**Mus musculus Abhd11 (sn-1-specific diacylglycerol lipase ABHD11)**

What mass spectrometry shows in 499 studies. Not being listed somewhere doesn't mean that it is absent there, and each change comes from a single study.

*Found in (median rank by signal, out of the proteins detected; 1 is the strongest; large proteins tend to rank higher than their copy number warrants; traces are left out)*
- kidney tubules [no. 450 of 6100 (2 studies, 430 to 460)]
- right ventricle [no. 580 of 4800 (4 studies, 340 to 780)]
- right atrium [no. 630 of 5500 (2 studies, 520 to 740)]
- left atrium [no. 640 of 5300 (2 studies, 520 to 760)]
- heart infarct border zone [no. 500 of 2900 (1 study)]
- left ventricle [no. 680 of 4700 (6 studies, 310 to 1100)]
- skeletal muscle fibers [no. 430 of 1800 (1 study)]
- quadriceps muscle [no. 570 of 3100 (3 studies, 180 to 950)]
- type II pneumocytes [no. 430 of 1600 (1 study)]
- sperm [no. 710 of 4200 (3 studies, 630 to 1400)]
- adipose tissue [no. 900 of 6500 (1 study)]
- soleus muscle [no. 720 of 3500 (8 studies, middle half 530 to 860)]
- heart [no. 740 of 3500 (34 studies, middle half 650 to 900)]
- rectus femoris muscle [no. 650 of 2700 (1 study)]
- cardiomyocytes [no. 540 of 1800 (3 studies, 350 to 550)]
- triceps brachii muscle [no. 640 of 2000 (1 study)]
- tibialis anterior muscle [no. 640 of 2000 (3 studies, 610 to 1500)]
- extensor digitorum longus muscle [no. 840 of 3400 (2 studies, 750 to 920)]
- brown adipose tissue [no. 890 of 3800 (12 studies, middle half 600 to 1000)]
- muscle-tendon junction [no. 850 of 3400 (1 study)]
- LM3 cells [no. 1100 of 5800 (1 study)]
- mIMCD3 cells [no. 1100 of 5400 (1 study)]
- orthotopic ovarian tumor [no. 460 of 930 (1 study)]
- heart left ventricle [no. 830 of 2900 (7 studies, 430 to 3100)]
- hepatoma cells [no. 1500 of 8600 (1 study)]
- Y1 cells [no. 960 of 3400 (1 study)]
- gastrocnemius muscle [no. 920 of 3100 (6 studies, 450 to 1400)]
- pancreatic epithelial cells [no. 1200 of 5400 (1 study)]
- pancreas [no. 1500 of 7400 (2 studies, 1300 to 1700)]
- kidney medullary cells [no. 1200 of 4200 (1 study)]
- intestinal epithelial cells [no. 1500 of 7300 (1 study)]
- primary hepatocytes [no. 1300 of 4900 (2 studies, 1200 to 1300)]
- skeletal muscle [no. 1100 of 3300 (15 studies, middle half 840 to 1300)]
- kidney [no. 1300 of 5100 (27 studies, middle half 950 to 1500)]
- large intestine [no. 1600 of 7300 (1 study)]
- pancreatic cancer cells [no. 1700 of 7100 (1 study)]
- gonadal adipose tissue [no. 1600 of 6400 (1 study)]
- IMG microglial cells [no. 1800 of 7700 (2 studies, 1300 to 2200)]
- proximal colon [no. 1600 of 5900 (1 study)]
- mini-oocytes [no. 1600 of 6000 (1 study)]
- gastric epithelial cells [no. 1400 of 4400 (1 study)]
- small cell lung cancer cells [no. 1600 of 5700 (1 study)]
- liver [no. 1500 of 4800 (84 studies, middle half 1200 to 1800)]
- submandibular gland [no. 1400 of 3900 (1 study)]
- distal colon [no. 1700 of 6000 (1 study)]
- dentate gyrus [no. 1500 of 4700 (1 study)]
- kidney cortex [no. 900 of 1700 (1 study)]
- spinal cord stem cell cultures [no. 1900 of 7700 (1 study)]
- tendon [no. 1400 of 3600 (1 study)]
- muscle [no. 1400 of 3500 (2 studies, 1200 to 1600)]
- hepatocytes [no. 1500 of 3900 (5 studies, 620 to 2500)]
- spinal cord [no. 1800 of 5400 (2 studies, 1600 to 1900)]
- flexor digitorum brevis muscle [no. 1000 of 1700 (1 study)]
- subcutaneous white adipose tissue [no. 2000 of 6100 (3 studies, 1700 to 2900)]
- alveolar type 2 cells [no. 1500 of 3700 (1 study)]
- olfactory bulb [no. 1300 of 2800 (1 study)]
- aorta [no. 1700 of 4200 (2 studies, 1600 to 1800)]
- nucleus accumbens [no. 1900 of 5400 (1 study)]
- intestinal crypts [no. 1700 of 4100 (1 study)]
- primary neurons [no. 2600 of 9200 (1 study)]
- lung [no. 2100 of 6300 (14 studies, middle half 1800 to 2500)]
- oocytes and preimplantation embryos [no. 1400 of 2600 (1 study)]
- dentate gyrus granule cell layer [no. 1700 of 3700 (1 study)]
- liver-recruited macrophages [no. 1900 of 4600 (1 study)]
- bEnd.3 cells [no. 2100 of 5600 (1 study)]
- AML cells [no. 2100 of 5600 (1 study)]
- hippocampal neurons [no. 2500 of 8000 (1 study)]
- C2C12 myotubes [no. 2100 of 5300 (2 studies, 1700 to 2500)]
- bone marrow monocytes [no. 1800 of 4100 (1 study)]
- Paneth cells (Mus musculus with Salmonella enterica) [no. 1900 of 4600 (1 study)]
- Hepa 1-6 cells [no. 2300 of 6100 (2 studies, 1200 to 3300)]
- gonadal white adipocytes [no. 2500 of 7600 (1 study)]
- reprogrammed hepatocytes [no. 1800 of 3800 (1 study)]
- subcutaneous adipose tissue [no. 2300 of 6200 (2 studies)]
- ileum [no. 2300 of 6100 (1 study)]
- Purkinje cells [no. 1500 of 2600 (1 study)]
- Paneth cells [no. 2000 of 4600 (1 study)]
- visceral adipose tissue [no. 2400 of 6400 (2 studies, 2200 to 2600)]
- full-grown oocytes [no. 1900 of 3800 (2 studies, 1800 to 1900)]
- stomach [no. 2700 of 7700 (3 studies, 2400 to 3400)]
- colon epithelium (Mus musculus with Citrobacter rodentium) [no. 2400 of 6300 (1 study)]
- Neuro-2a cells [no. 2500 of 6900 (3 studies, 2100 to 3000)]
- cortical cultures [no. 2000 of 4200 (1 study)]
- intestinal organoids [no. 2200 of 5300 (2 studies, 2100 to 2300)]
- cortex [no. 2300 of 5400 (2 studies, 2200 to 2300)]
- late 2-cell embryo [no. 2200 of 5200 (2 studies, 2100 to 2400)]
- astrocytes [no. 2500 of 6800 (2 studies, 1100 to 4000)]
- bone marrow [no. 2700 of 7600 (2 studies, 1600 to 3800)]
- sublingual gland [no. 1900 of 3900 (1 study)]
- spermatocytes [no. 2600 of 7000 (1 study)]
- cecum [no. 2000 of 4200 (1 study)]
- colon [no. 1800 of 3400 (9 studies, middle half 1600 to 1900)]
- BV-2 cells [no. 2500 of 6200 (3 studies, 2300 to 3100)]
- brain [no. 2400 of 5800 (31 studies, middle half 2000 to 3100)]
- spinal cord neural stem cells [no. 2400 of 5400 (1 study)]
- cortical cultures (Mus musculus with Human alphaherpesvirus 1) [no. 2100 of 4100 (1 study)]
- late 1-cell embryo [no. 2400 of 5200 (2 studies)]
- forebrain [no. 2900 of 7600 (1 study)]
- NIH-3T3 cells [no. 2500 of 5500 (2 studies, 940 to 4000)]
- frontal cortex [no. 2200 of 4200 (1 study)]
- hypothalamus [no. 2700 of 6300 (5 studies, 1800 to 3100)]
- CGR8 cells [no. 2600 of 6000 (1 study)]
- peritoneal macrophages [no. 2800 of 6800 (1 study)]
- corpus callosum [no. 2400 of 5100 (2 studies, 1800 to 3000)]
- RAW264.7 cells [no. 2500 of 5300 (3 studies, 1900 to 2600)]
- osteoclasts [no. 2000 of 3400 (1 study)]
- epididymal white adipose tissue [no. 2500 of 5500 (4 studies, 2000 to 3100)]
- iKras PDAC cells [no. 2400 of 5100 (1 study)]
- spleen T cells [no. 2000 of 3300 (1 study)]
- morula [no. 2300 of 4300 (2 studies, 2200 to 2300)]
- J774A.1 cells [no. 2700 of 5900 (1 study)]
- calvaria [no. 2400 of 4600 (1 study)]
- hippocampus [no. 2500 of 4900 (25 studies, middle half 2200 to 2900)]
- striatum [no. 2900 of 6700 (4 studies, 2300 to 4800)]
- Hoxb8 progenitor cells [no. 2500 of 4800 (1 study)]
- spermatogonia [no. 3100 of 7300 (1 study)]
- MII oocytes [no. 2600 of 5200 (2 studies, 2600 to 2700)]
- ovary [no. 3000 of 6900 (2 studies, 2600 to 3500)]
- CD4+ T cells [no. 3100 of 7100 (7 studies, 1800 to 5400)]
- paw skin [no. 3000 of 6900 (2 studies, 2700 to 3400)]
- oocytes [no. 2500 of 4700 (2 studies, 1500 to 3500)]
- small intestine epithelium [no. 2400 of 4200 (2 studies, 2100 to 2700)]
- spleen [no. 3300 of 7800 (8 studies, middle half 2200 to 3800)]
- cardiac outflow tract [no. 3000 of 6200 (1 study)]
- cortical neurons [no. 3200 of 7300 (2 studies, 3000 to 3400)]
- dorsal root ganglion [no. 3400 of 7900 (3 studies, 3000 to 4200)]
- hematopoietic progenitor cells [no. 3100 of 6600 (1 study)]
- brain endothelial cells [no. 2700 of 4900 (4 studies, 1700 to 3600)]
- blastocyst [no. 2500 of 4400 (3 studies, 2100 to 2800)]
- immortalized bone marrow-derived macrophages [no. 2700 of 5100 (3 studies, 2600 to 2800)]
- Ba/F3 cells [no. 2700 of 4900 (1 study)]
- pancreatic cancer organoids [no. 2700 of 5100 (1 study)]
- BMA3.1A7 cells [no. 2900 of 5500 (1 study)]
- cerebral cortex [no. 3200 of 6700 (8 studies, middle half 2800 to 3500)]
- testis [no. 3400 of 7800 (4 studies, 3000 to 4000)]
- primary myoblasts [no. 3000 of 6000 (1 study)]
- round spermatids [no. 3300 of 7000 (1 study)]
- glomerulus [no. 3100 of 6300 (3 studies, 1500 to 3600)]
- naive CD8+ T cells [no. 2600 of 4300 (1 study)]
- forepaw [no. 2300 of 3500 (1 study)]
- diaphragm [no. 3100 of 6100 (1 study)]
- hippocampal CA pyramidal cell layer [no. 2400 of 3800 (1 study)]
- GT1-7 cells [no. 2400 of 3700 (1 study)]
- colon epithelial cells [no. 2800 of 4700 (5 studies, 850 to 3200)]
- neuroblastoma tumor [no. 3700 of 8200 (2 studies, 2400 to 5000)]
- blood progenitor cells [no. 3700 of 8300 (1 study)]
- NSC-34 cells [no. 3300 of 6300 (1 study)]
- lung tumor [no. 3000 of 5500 (1 study)]
- activated B cells [no. 3600 of 7800 (2 studies, 2900 to 4400)]
- CD8+ T cells [no. 3400 of 6800 (10 studies, middle half 2800 to 4400)]
- cultured hippocampal neurons [no. 2800 of 4400 (1 study)]
- cerebellum [no. 3300 of 6200 (4 studies, 1600 to 4200)]
- intestine [no. 3700 of 7800 (2 studies, 3600 to 3800)]
- MH22a cells [no. 3300 of 6300 (1 study)]
- activated CD4+ T cells [no. 2900 of 4600 (2 studies, 2700 to 3000)]
- N9 microglia [no. 3400 of 6300 (1 study)]
- lung adenocarcinoma cells [no. 3200 of 5500 (1 study)]
- naive CD4+ T cells [no. 2900 of 4500 (1 study)]
- prefrontal cortex [no. 3300 of 5600 (4 studies, 2400 to 3400)]
- embryonic stem cells [no. 3600 of 6600 (10 studies, middle half 3300 to 3900)]
- pelvis [no. 3400 of 6100 (1 study)]
- sciatic nerve [no. 3700 of 7000 (3 studies, 3700 to 4200)]
- preCFU-E bone marrow progenitors [no. 3000 of 4400 (1 study)]
- bone marrow-derived macrophages [no. 3600 of 6300 (5 studies, 2200 to 4900)]
- lung fibroblasts [no. 3800 of 7100 (1 study)]
- thalamus [no. 4200 of 8800 (1 study)]
- cultured microglia [no. 3800 of 7000 (1 study)]
- forearm bone [no. 3700 of 6400 (1 study)]
- lymph node T cells [no. 3900 of 7000 (1 study)]
- B16-F10 cells [no. 4000 of 7400 (1 study)]
- B cells [no. 3800 of 6800 (2 studies, 3400 to 4300)]
- retina [no. 3900 of 6900 (2 studies, 3000 to 4800)]
- spinal cord macrophages [no. 4300 of 8400 (1 study)]
- embryonic fibroblasts [no. 3900 of 6900 (10 studies, middle half 3600 to 4200)]
- microglia [no. 4000 of 7000 (5 studies, 1000 to 5000)]
- glomeruli [no. 4700 of 9700 (1 study)]
- neural progenitor cells [no. 3800 of 6300 (1 study)]
- neural retina [no. 3500 of 5300 (1 study)]
- marginal zone B cells [no. 3400 of 4900 (1 study)]
- pluripotent stem cells [no. 4100 of 7000 (1 study)]
- splenic marginal zone B cells [no. 3400 of 4900 (1 study)]
- E0771 cells [no. 3800 of 6000 (1 study)]
- small intestine [no. 4100 of 6900 (1 study)]
- cytotoxic T cells [no. 4000 of 6600 (1 study)]
- spleen B cells [no. 3900 of 5900 (2 studies, 3500 to 4200)]
- neural stem cells [no. 4100 of 6500 (2 studies, 2700 to 5500)]
- femur [no. 4100 of 6200 (1 study)]
- bone marrow inflammatory monocytes [no. 4300 of 6700 (1 study)]
- thymus [no. 4700 of 7900 (2 studies, 4200 to 5100)]
- splenic red pulp macrophages [no. 4200 of 6400 (1 study)]
- mast cells [no. 4300 of 6600 (1 study)]
- T cells [no. 4300 of 6800 (2 studies, 3900 to 4800)]
- thoracic aorta [no. 4700 of 7900 (1 study)]
- pancreatic islets [no. 5000 of 8400 (3 studies, 3800 to 5200)]
- Th2 cells [no. 4700 of 7200 (2 studies, 4600 to 4700)]
- mammary xenograft tumor (Homo sapiens with Mus musculus) [no. 5200 of 8300 (1 study)]
- anterior presomitic mesoderm [no. 5400 of 7800 (1 study)]
- kidney glomerulus [no. 5900 of 8800 (1 study)]
- MIN6 cells [no. 5800 of 8300 (1 study)]

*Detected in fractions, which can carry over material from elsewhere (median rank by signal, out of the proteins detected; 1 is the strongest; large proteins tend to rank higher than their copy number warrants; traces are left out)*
- kidney, nuclear extract [no. 280 of 7200 (1 study)]
- skeletal muscle, mitochondria [no. 180 of 800 (2 studies, 170 to 190)]
- heart, mitochondria [no. 240 of 1300 (5 studies, 210 to 330)]
- brown adipose tissue, mitochondria [no. 250 of 1300 (4 studies, 220 to 510)]
- kidney, mitochondria [no. 280 of 1600 (1 study)]
- liver, nuclear extract [no. 640 of 6500 (1 study)]
- bone marrow, membranes [no. 750 of 8500 (1 study)]
- brown adipocytes, mitochondria [no. 550 of 3200 (1 study)]
- liver, mitochondria [no. 400 of 1600 (3 studies, 400 to 420)]
- gastrocnemius muscle, soluble fraction [no. 830 of 4300 (1 study)]
- heart, membranes [no. 940 of 4900 (1 study)]
- brain, mitochondria [no. 790 of 3100 (1 study)]
- lung, nuclear extract [no. 1200 of 7400 (1 study)]
- skeletal muscle, soluble fraction [no. 790 of 3100 (1 study)]
- small intestinal epithelial cells, membranes [no. 1300 of 6400 (1 study)]
- liver, cytoplasm [no. 1400 of 6600 (1 study)]
- gonadal white adipocytes, culture medium [no. 1800 of 6900 (1 study)]
- cerebral cortex, synaptosomes [no. 2300 of 8100 (1 study)]
- hippocampus, synaptosomes [no. 2300 of 8100 (1 study)]
- brain microvessels, microvascular fragments [no. 2500 of 9100 (1 study)]

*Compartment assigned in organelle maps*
- mitochondrion [liver, E14TG2a cells]

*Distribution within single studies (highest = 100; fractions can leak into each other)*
- right ventricle 100, left ventricle 78, right atrium 35, left atrium 33
- kidney 100, liver 75, brain 40
- kidney 100, lung 22, spleen 1
- skeletal muscle 100, muscle-tendon junction 76, tendon 38
- BV-2 cells 100, cultured microglia 56, microglia 32
- kidney 100, liver 82, brain 40
- heart 100, skeletal muscle 50, kidney 40, liver 35, down to stomach 17
- dorsal spinal cord 100, dorsal root ganglion 59, paw skin 45, sciatic nerve 38
- fractions of 4T1 cells: motile vesicles 100, blebbisomes 39, 2800 g pellet 23, large extracellular vesicles 6, down to small extracellular vesicles 1

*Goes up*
- 4 weeks vs 1 week of age, in brain of C57BL/6J mice: 1.7-fold (n=9)
- 12 weeks high-fat diet vs chow diet, in wild type, in brown adipose tissue of mice: 1.3-fold (n=4)
- sorafenib vs DMSO, in C2C12 mouse myotubes: 2.3-fold (n=3)
- CD3/CD28 activation for 24 h vs non-stimulated, empty vector, in primary CD4+ T cells from mice transduced with an empty vector: 1.8-fold (n=4)
- CD3/CD28 activation for 48 h vs non-stimulated, empty vector, in primary CD4+ T cells from mice transduced with an empty vector: 2.3-fold (n=4)
- day 3 vs day 0 of reprogramming, wild-type, in mouse embryonic fibroblasts and early iPSC colonies during reprogramming with Yamanaka factors: 2.3-fold (n=3)
- day 3 vs day 0 of reprogramming, CYLD-deficient, in mouse embryonic fibroblasts and early iPSC colonies during reprogramming with Yamanaka factors: 2.3-fold (n=3)
- Lonp1 siRNA knockdown (48 h) vs non-targeting siRNA, in immortalized mouse embryonic fibroblasts: quantified only in LONP1 KD (n=3)
- epiblast-like stem cells (72 h) vs 2iL ground state, in mouse E14Tg2a embryonic stem cells: 2-fold (n=3)
- Ssbp1 knockout vs control, in ultrapure mitochondria isolated from hearts of 17-week-old mice: 1.4-fold (n=5)
- 4 weeks vs 1 week of age, in kidney of C57BL/6J mice: 3-fold (n=10)
- NPLC0393 vs no NPLC0393, both with CCl4, in liver of male C57BL/6 mice: 1.7-fold (n=3)
- IMT vs vehicle, both on a high-fat diet, in liver tissue of adult male C57BL/6N mice on a high-fat diet: 1.9-fold (n=3)
- 4 weeks vs 1 week of age, in liver of C57BL/6J mice: 2-fold (n=10)
- 4F mini-oocytes (day 21) vs in vivo fully grown oocytes, in oocyte-like cells (mini-oocytes) induced in culture from mouse embryonic stem cells vs fully grown oocytes collected from ovaries of mice: 1.5-fold (n=3)
- postnatal day 5 vs day 2, in oocytes isolated from mouse ovaries: 1.6-fold (n=6)
- beta-cell Vps41 knockout vs floxed control, in pancreatic islets of female mice: 1.5-fold (n=3)
- cold (5 °C) vs thermoneutral (30 °C), 3 weeks, in subcutaneous white adipose tissue of male C57BL/6J mice: 3.1-fold (n=5)

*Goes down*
- Myc knockout vs control, in splenic follicular B cells from mice, sorted and activated in culture with anti-IgM and IL-4 for 24 h: 1.7-fold (n=3)
- activated vs naive, in primary B cells from mouse lymph nodes: 1.6-fold (n=3)
- anti-CD40 (40 h) vs naive, in B cells purified from lymph nodes of adult C57BL/6 mice: 2.2-fold (n=3)
- anti-CD40 + IL-4 (40 h) vs naive, in B cells purified from lymph nodes of adult C57BL/6 mice: 2.3-fold (n=3)
- anti-IgM (40 h) vs naive, in B cells purified from lymph nodes of adult C57BL/6 mice: 2.5-fold (n=3)
- anti-IgM + anti-CD40 (40 h) vs naive, in B cells purified from lymph nodes of adult C57BL/6 mice: 2.2-fold (n=3); this study has 2 more such comparisons
- wild-type C. rodentium-attached cells (6 dpi) vs uninfected, in EpCAM+ colonic epithelial cells sorted from distal colon of C57BL/6 mice: 1.5-fold (n=3)
- CRM12 C. rodentium-attached cells (6 dpi) vs uninfected, in EpCAM+ colonic epithelial cells sorted from distal colon of C57BL/6 mice: 1.3-fold (n=3)
- Usp30 knockout vs wild type, IL-2 maintained, in in vitro activated cytotoxic T lymphocytes from mouse, maintained in IL-2: 3-fold (n=4)
- Usp30 knockout vs wild type, both restimulated with anti-CD3 for 4.5 h, in in vitro activated cytotoxic T lymphocytes from mouse, maintained in IL-2: 2.1-fold (n=4)
- Usp30 knockout vs wild type, both restimulated with anti-CD3 for 4.5 h plus cycloheximide, in in vitro activated cytotoxic T lymphocytes from mouse, maintained in IL-2: 3.2-fold (n=4)
- serum/LIF steady state vs 2iL ground state, in mouse E14Tg2a embryonic stem cells: 3.3-fold (n=3)
- 2iL to serum/LIF for 7 days vs 2iL, in mouse E14Tg2a embryonic stem cells: quantified only in 2iL ground state (n=3)
- 4 weeks high-fat diet then 4 weeks chow vs 8 weeks regular chow, in epididymal visceral white adipose tissue of mice: 5.9-fold (n=5)
- 48 h vs 0 h, in mouse embryonic stem cell-derived gastruloids: 1.8-fold (n=3)
- 72 h vs 0 h, in mouse embryonic stem cell-derived gastruloids: 2-fold (n=3)
- medium from Atg7 knockout adipocytes vs medium from wild type adipocytes, both on high-fat diet, in medium conditioned for 24 h by gonadal white adipose tissue adipocytes from high-fat-diet-fed mice: 1.5-fold (n=4)
- heterozygous Chchd10 mutant knock-in vs wild type, in heart tissue of mice: 1.4-fold (n=4)
- AAV wild-type Rbm20 vs PBS, in wild-type mice, in hearts of mice: 1.4-fold (n=4)
- wild-type Citrobacter rodentium infection vs uninfected, in intestinal epithelial cells isolated from the colon of mice: 1.5-fold (n=2)
- high-fat diet, L-NAME and chronic hypoxia vs standard chow diet, in left ventricle of adult mice: 1.9-fold (n=5)
- chronic hypoxia added to high-fat diet and L-NAME vs high-fat diet and L-NAME alone, in left ventricle of adult mice: 2.2-fold (n=5)
- CCl4 vs olive oil control, in liver of male C57BL/6 mice: 1.5-fold (n=3)
- advanced NASH (fibrotic) vs normal, in liver of mice: 1.6-fold (n=8)
- bleomycin (21 days) vs PBS, in wild type, in lung of adult C57BL/6J mice: 1.4-fold (n=3)
- 32 °C vs 37 °C, both in 350 mOsm/l medium, in quiescent primary lung fibroblasts from mice, grown to confluence in culture: 1.5-fold (n=2)
- tirapazamine-resistant subline (kept in 5 µM tirapazamine) vs parental line, in mouse MH22a hepatoma cells: 1.6-fold (n=3)
- Pkp2 conditional knockout vs control, in right ventricle of mice: 1.6-fold (n=5)
- high-fat diet, L-NAME and chronic hypoxia vs standard chow diet, in right ventricle of adult mice: 1.9-fold (n=4)
- chronic hypoxia added to high-fat diet and L-NAME vs high-fat diet and L-NAME alone, in right ventricle of adult mice: 1.7-fold (n=5)

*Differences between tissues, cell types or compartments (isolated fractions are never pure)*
- MoVes vs small EVs, in extracellular vesicles from mouse 4T1 breast cancer cells: 140-fold higher (n=3)
- MoVes vs large EVs, in extracellular vesicles from mouse 4T1 breast cancer cells: 15-fold higher (n=3)
- brain capillary fraction vs whole brain lysate, in Mus musculus: 2.1-fold lower (n=4)
- isolated brain endothelial cells vs full brain tissue, in Mus musculus: 1.5-fold lower (n=4)
- dorsal spinal cord vs dorsal root ganglia, in Mus musculus: 1.7-fold higher (n=6)
- heart vs skeletal muscle mitochondria, fed, in Mus musculus mitochondria: 2-fold lower (n=5)
- kidney vs brain, in Mus musculus: 2.5-fold higher (n=2)
- kidney vs brain, in Mus musculus: 2.4-fold higher (n=2)
- kidney vs liver, ZT4, in Mus musculus nuclear extract: 2.3-fold higher (n=3)
- kidney vs liver, ZT7, in Mus musculus nuclear extract: 2.3-fold higher (n=3)
- left atrium vs left ventricle, in heart tissue of mice: 2.3-fold lower (n=3)
- liver vs heart, in Mus musculus mitochondria: 1.9-fold lower (n=5)
- liver vs brain, in Mus musculus: 1.9-fold higher (n=2)
- liver vs brain, in Mus musculus: 2-fold higher (n=2)
- lung vs kidney, in Mus musculus: 5.1-fold lower (n=3)
- lung vs liver, ZT7, in Mus musculus nuclear extract: 1.7-fold lower (n=3)
- lung vs liver, ZT10, in Mus musculus nuclear extract: 3.2-fold lower (n=3)
- right atrium vs right ventricle, in heart tissue of mice: 2.5-fold lower (n=3)
- tendon vs central muscle, in soleus muscle of mice, dissected into parts: 2.7-fold lower (n=4)